Pseudomonas putida Dipeptide ABC transporter, periplasmic dipeptide-binding protein (dppA)

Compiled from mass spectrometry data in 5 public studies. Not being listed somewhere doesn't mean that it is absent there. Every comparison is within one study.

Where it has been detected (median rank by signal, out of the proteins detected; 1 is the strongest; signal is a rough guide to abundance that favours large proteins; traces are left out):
cultured cells  no. 740 of 2000 (5 studies, 230 to 1100)

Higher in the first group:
cells of engineered Pseudomonas putida KT2440 strains; evolved strain LSM1 vs parental strain JE3692, both in glucose minimal medium: 3.3x (n=4)
cells of engineered Pseudomonas putida KT2440 strains; evolved strain LSM1 vs parental strain JE3692, both in high sugar mixture medium: 4.7x (n=4)

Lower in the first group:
engineered Pseudomonas putida KT2440 strain grown in M9 minimal medium; p-coumarate added to D-alanine and L-malate vs D-alanine and L-malate alone: 3.5x (n=3)
Pseudomonas putida KT2440 strain HGL0496 cultured in M9 glucose medium; isoprenol vs no isoprenol: 3.7x (n=3)
Pseudomonas putida KT2440 strain HGL0500 cultured in M9 glucose medium; isoprenol vs no isoprenol: 3.6x (n=3)
Pseudomonas putida KT2440 strain HGL0638 cultured in M9 glucose medium; isoprenol vs no isoprenol: 7.2x (n=3)
Pseudomonas putida KT2440 strain HGL0640 cultured in M9 glucose medium; isoprenol vs no isoprenol: 4.3x (n=3)
cells of engineered Pseudomonas putida KT2440 strains; high sugar mixture vs glucose minimal medium, evolved strain LSM1: 2.2x (n=4)
Pseudomonas putida KT2440 engineered strain 2595; 24 h vs 8 h in deepwell plates: 1.8x (n=3)
Pseudomonas putida KT2440 engineered strain 2595; 48 h vs 8 h in tubes: 11x (n=3)